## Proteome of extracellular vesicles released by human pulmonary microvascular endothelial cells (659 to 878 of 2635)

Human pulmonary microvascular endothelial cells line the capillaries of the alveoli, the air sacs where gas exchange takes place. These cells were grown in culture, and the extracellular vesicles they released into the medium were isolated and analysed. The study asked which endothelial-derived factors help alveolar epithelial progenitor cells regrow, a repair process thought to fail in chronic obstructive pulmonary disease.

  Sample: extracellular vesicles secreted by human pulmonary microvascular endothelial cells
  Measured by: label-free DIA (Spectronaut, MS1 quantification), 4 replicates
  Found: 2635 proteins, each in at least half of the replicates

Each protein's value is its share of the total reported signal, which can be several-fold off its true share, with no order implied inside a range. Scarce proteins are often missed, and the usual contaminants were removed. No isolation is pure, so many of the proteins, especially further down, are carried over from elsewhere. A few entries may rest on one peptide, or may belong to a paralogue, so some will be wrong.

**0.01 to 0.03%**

| Symbol | Name |
| --- | --- |
| AARS1 | Alanine--tRNA ligase, cytoplasmic |
| ACAT2 | Acetyl-CoA acetyltransferase, cytosolic |
| ACO1 | Cytoplasmic aconitate hydratase |
| ADAMTS1 | A disintegrin and metalloproteinase with thrombospondin motifs 1 |
| ADAMTSL1 | ADAMTS-like protein 1 |
| AHCYL1 | S-adenosylhomocysteine hydrolase-like protein 1 |
| ALDH9A1 | 4-trimethylaminobutyraldehyde dehydrogenase |
| ANK2 | Ankyrin-2 |
| AP1G1 | AP-1 complex subunit gamma-1 |
| AP1M1 | AP-1 complex subunit mu-1 |
| APEH | Acylamino-acid-releasing enzyme |
| ARFIP1 | Arfaptin-1 |
| ARL6IP1 | ADP-ribosylation factor-like protein 6-interacting protein 1 |
| ARL8B | ADP-ribosylation factor-like protein 8B |
| ATP6V1B2 | V-type proton ATPase subunit B, brain isoform |
| ATP6V1C1 | V-type proton ATPase subunit C 1 |
| ATP6V1D | V-type proton ATPase subunit D |
| ATP6V1H | V-type proton ATPase subunit H |
| B4GAT1 | Beta-1,4-glucuronyltransferase 1 |
| BDH2 | Dehydrogenase/reductase SDR family member 6 |
| BGN | Biglycan |
| CACNG6 | Voltage-dependent calcium channel gamma-6 subunit |
| CALU | Calumenin |
| CAPN1 | Calpain-1 catalytic subunit |
| CAPNS1 | Calpain small subunit 1 |
| CAPZA2 | F-actin-capping protein subunit alpha-2 |
| CD44 | CD44 antigen |
| CDH2 | Cadherin-2 |
| CHMP2B | Charged multivesicular body protein 2b |
| CHMP3 | Charged multivesicular body protein 3 |
| CHMP5 | Charged multivesicular body protein 5 |
| CHST14 | Carbohydrate sulfotransferase 14 |
| CLEC11A | C-type lectin domain family 11 member A |
| CLTA | Clathrin light chain A |
| CLTB | Clathrin light chain B |
| COL6A3 | Collagen alpha-3(VI) chain |
| COPA | Coatomer subunit alpha |
| COPB2 | Coatomer subunit beta' |
| COPS2 | COP9 signalosome complex subunit 2 |
| COPS3 | COP9 signalosome complex subunit 3 |
| COPS4 | COP9 signalosome complex subunit 4 |
| COPS6 | COP9 signalosome complex subunit 6 |
| COPS7A | COP9 signalosome complex subunit 7a |
| CORO1A | Coronin-1A |
| CPB2 | Carboxypeptidase B2 |
| CPNE2 | Copine-2 |
| CTHRC1 | Collagen triple helix repeat-containing protein 1 |
| CTNNA1 | Catenin alpha-1 |
| CYFIP1 | Cytoplasmic FMR1-interacting protein 1 |
| CYSTM1 | Cysteine-rich and transmembrane domain-containing protein 1 |
| DDB1 | DNA damage-binding protein 1 |
| DDX1 | ATP-dependent RNA helicase DDX1 |
| DDX3X | ATP-dependent RNA helicase DDX3X |
| DHX9 | ATP-dependent RNA helicase A |
| DMBT1 | Scavenger receptor cysteine-rich domain-containing protein DMBT1 |
| DNAJC5 | DnaJ homolog subfamily C member 5 |
| DNM1L | Dynamin-1-like protein |
| DNMT1 | DNA (cytosine-5)-methyltransferase 1 |
| DSTN | Destrin |
| EEF1D | Elongation factor 1-delta |
| EFNB1 | Ephrin-B1 |
| EFTUD2 | 116 kDa U5 small nuclear ribonucleoprotein component |
| EHD1 | EH domain-containing protein 1 |
| EIF1AX | Eukaryotic translation initiation factor 1A, X-chromosomal |
| EIF2S2 | Eukaryotic translation initiation factor 2 subunit 2 |
| EIF3F | Eukaryotic translation initiation factor 3 subunit F |
| EIF3K | Eukaryotic translation initiation factor 3 subunit K |
| EIF6 | Eukaryotic translation initiation factor 6 |
| EMP3 | Epithelial membrane protein 3 |
| EPS15 | Epidermal growth factor receptor substrate 15 |
| ERH | Enhancer of rudimentary homolog |
| ETFB | Electron transfer flavoprotein subunit beta |
| EVA1B | Protein eva-1 homolog B |
| EXT2 | Exostosin-2 |
| EXTL2 | Exostosin-like 2 |
| FASN | Fatty acid synthase |
| FCGBP | IgGFc-binding protein |
| FDPS | Farnesyl pyrophosphate synthase |
| FLOT1 | Flotillin-1 |
| FN3K | Fructosamine-3-kinase |
| G6PD | Glucose-6-phosphate 1-dehydrogenase |
| GANAB | Neutral alpha-glucosidase AB |
| GET3 | ATPase GET3 |
| GIGYF2 | GRB10-interacting GYF protein 2 |
| GLB1 | Beta-galactosidase |
| GLG1 | Golgi apparatus protein 1 |
| GLRX3 | Glutaredoxin-3 |
| GMPR2 | GMP reductase 2 |
| GPC1 | Glypican-1 |
| GPS1 | COP9 signalosome complex subunit 1 |
| GRN | Progranulin |
| GSPT1 | Eukaryotic peptide chain release factor GTP-binding subunit ERF3A |
| GSTM1 | Glutathione S-transferase Mu 1 |
| H1-5 | Histone H1.5 |
| HEXB | Beta-hexosaminidase subunit beta |
| HNRNPA2B1 | Heterogeneous nuclear ribonucleoproteins A2/B1 |
| HNRNPC | Heterogeneous nuclear ribonucleoproteins C1/C2 |
| HSPA9 | Stress-70 protein, mitochondrial |
| ICAM1 | Intercellular adhesion molecule 1 |
| INA | Alpha-internexin |
| ISG15 | Ubiquitin-like protein ISG15 |
| ITGB5 | Integrin beta-5 |
| ITM2B | Integral membrane protein 2B |
| JAM3 | Junctional adhesion molecule C |
| KARS1 | Lysine--tRNA ligase |
| KCTD12 | BTB/POZ domain-containing protein KCTD12 |
| KIAA0319L | Dyslexia-associated protein KIAA0319-like protein |
| L1CAM | Neural cell adhesion molecule L1 |
| LAMP1 | Lysosome-associated membrane glycoprotein 1 |
| LDLR | Low-density lipoprotein receptor |
| LMNA | Prelamin-A/C |
| LNPEP | Leucyl-cystinyl aminopeptidase |
| LTA4H | Leukotriene A-4 hydrolase |
| LTBP4 | Latent-transforming growth factor beta-binding protein 4 |
| MANBA | Beta-mannosidase |
| MAP1LC3B2/MAP1LC3B/MAP1LC3A | Microtubule-associated protein 1 light chain 3 beta 2 |
| MAP2 | Microtubule-associated protein 2 |
| MAPRE3 | Microtubule-associated protein RP/EB family member 3 |
| MBTPS1 | Membrane-bound transcription factor site-1 protease |
| ME3 | NADP-dependent malic enzyme, mitochondrial |
| MPZL1 | Myelin protein zero-like protein 1 |
| NACA | Nascent polypeptide-associated complex subunit alpha, muscle-specific form |
| NANS | N-acetylneuraminate-9-phosphate synthase |
| NASP | Nuclear autoantigenic sperm protein |
| NEFH | Neurofilament heavy polypeptide |
| NOP56 | Nucleolar protein 56 |
| OGA | Protein O-GlcNAcase |
| OGDH | 2-oxoglutarate dehydrogenase complex component E1 |
| PABPN1 | Polyadenylate-binding protein 2 |
| PACSIN3 | Protein kinase C and casein kinase substrate in neurons protein 3 |
| PAK1 | Serine/threonine-protein kinase PAK 1 |
| PDGFD | Platelet-derived growth factor D |
| PDHB | Pyruvate dehydrogenase E1 component subunit beta, mitochondrial |
| PEF1 | Peflin |
| PGLS | 6-phosphogluconolactonase |
| PITPNB | Phosphatidylinositol transfer protein beta isoform |
| PLAU | Urokinase-type plasminogen activator |
| PLD3 | 5'-3' exonuclease PLD3 |
| PLEKHB2 | Pleckstrin homology domain-containing family B member 2 |
| PLOD3 | Multifunctional procollagen lysine hydroxylase and glycosyltransferase LH3 |
| PLS3 | Plastin-3 |
| POSTN | Periostin |
| PPP1CA | Serine/threonine-protein phosphatase PP1-alpha catalytic subunit |
| PPP1CC | Serine/threonine-protein phosphatase PP1-gamma catalytic subunit |
| PRP4K | Serine/threonine-protein kinase PRP4 homolog |
| PRPF19 | Pre-mRNA-processing factor 19 |
| PSMB2 | Proteasome subunit beta type-2 |
| PSMB5 | Proteasome subunit beta type-5 |
| PSMB8 | Proteasome subunit beta type-8 |
| PSMB9 | Proteasome subunit beta type-9 |
| PSMC3 | 26S proteasome regulatory subunit 6A |
| PSMC5 | 26S proteasome regulatory subunit 8 |
| PSMD6 | 26S proteasome non-ATPase regulatory subunit 6 |
| PSMD7 | 26S proteasome non-ATPase regulatory subunit 7 |
| PYGL | Glycogen phosphorylase, liver form |
| RAB21 | Ras-related protein Rab-21 |
| RAB35 | Ras-related protein Rab-35 |
| RAB5B | Ras-related protein Rab-5B |
| RAB5C | Ras-related protein Rab-5C |
| RAB8B | Ras-related protein Rab-8B |
| RACGAP1 | Rac GTPase-activating protein 1 |
| RAD50 | DNA repair protein RAD50 |
| RANBP1 | Ran-specific GTPase-activating protein |
| RCC2 | Protein RCC2 |
| RECQL | ATP-dependent DNA helicase Q1 |
| RFC4 | Replication factor C subunit 4 |
| RHEB | GTP-binding protein Rheb |
| RHOG | Rho-related GTP-binding protein RhoG |
| RPL17 | Large ribosomal subunit protein uL22 |
| RPL19 | Large ribosomal subunit protein eL19 |
| RPL26 | Large ribosomal subunit protein uL24 |
| RPL30 | Large ribosomal subunit protein eL30 |
| RPL34 | Large ribosomal subunit protein eL34 |
| RPL4 | Large ribosomal subunit protein uL4 |
| RPS14 | Small ribosomal subunit protein uS11 |
| RPS17 | Small ribosomal subunit protein eS17 |
| RPS6 | Small ribosomal subunit protein eS6 |
| RPS7 | Small ribosomal subunit protein eS7 |
| RTCB | RNA-splicing ligase RtcB homolog |
| RUVBL2 | RuvB-like 2 |
| SCAMP2 | Secretory carrier-associated membrane protein 2 |
| SEMA3F | Semaphorin-3F |
| SEPTIN11 | Septin-11 |
| SEPTIN2 | Septin-2 |
| SERPING1 | Plasma protease C1 inhibitor |
| SF3B3 | Splicing factor 3B subunit 3 |
| SFPQ | Splicing factor, proline- and glutamine-rich |
| SFRP1 | Secreted frizzled-related protein 1 |
| SLC1A5 | Neutral amino acid transporter B(0) |
| SLC25A3 | Solute carrier family 25 member 3 |
| SLC25A5 | ADP/ATP translocase 2 |
| SMS | Spermine synthase |
| SNAP25 | Synaptosomal-associated protein 25 |
| SNRPD3 | Small nuclear ribonucleoprotein Sm D3 |
| SNTB2 | Beta-2-syntrophin |
| SRSF1 | Serine/arginine-rich splicing factor 1 |
| STX1B | Syntaxin-1B |
| SUB1 | Activated RNA polymerase II transcriptional coactivator p15 |
| SUCLA2 | Succinate--CoA ligase [ADP-forming] subunit beta, mitochondrial |
| SV2A | Synaptic vesicle glycoprotein 2A |
| SYN1 | Synapsin-1 |
| SYNJ1 | Synaptojanin-1 |
| TALDO1 | Transaldolase |
| TFPI | Tissue factor pathway inhibitor |
| TPD52L2 | Tumor protein D54 |
| TPP1 | Tripeptidyl-peptidase 1 |
| TPR | Nucleoprotein TPR |
| TRIP10 | Cdc42-interacting protein 4 |
| TSSK4 | Testis-specific serine/threonine-protein kinase 4 |
| TWF1 | Twinfilin-1 |
| TXNRD1 | Thioredoxin reductase 1, cytoplasmic |
| UBA2 | SUMO-activating enzyme subunit 2 |
| UBE2D3/UBE2D2 | Ubiquitin-conjugating enzyme E2 D3 |
| UBE2K | Ubiquitin-conjugating enzyme E2 K |
| USP14 | Ubiquitin carboxyl-terminal hydrolase 14 |
| UXS1 | UDP-glucuronic acid decarboxylase 1 |
| VAMP7 | Vesicle-associated membrane protein 7 |
| VWA1 | von Willebrand factor A domain-containing protein 1 |
| WARS1 | Tryptophan--tRNA ligase, cytoplasmic |
| YES1 | Tyrosine-protein kinase Yes |